# FAM20B (Glycosaminoglycan xylosylkinase) in Sus scrofa [F1S6Y3]

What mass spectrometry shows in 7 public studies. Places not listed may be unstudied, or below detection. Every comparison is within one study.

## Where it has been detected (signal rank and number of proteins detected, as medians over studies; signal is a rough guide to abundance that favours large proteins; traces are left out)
- pituitary gland; no. 1900 of 6400 (1 study)
- anterior pituitary cells; no. 2100 of 6400 (1 study)
- pancreas; no. 2700 of 6500 (2 studies, 2200 to 3100)
- endometrium; no. 3400 of 5100 (1 study)
- pancreatic ductal organoids; no. 4600 of 8300 (1 study)

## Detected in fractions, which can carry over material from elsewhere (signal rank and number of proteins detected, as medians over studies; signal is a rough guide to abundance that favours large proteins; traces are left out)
- gastric parietal cells, stimulation-associated vesicles; no. 370 of 2400 (1 study)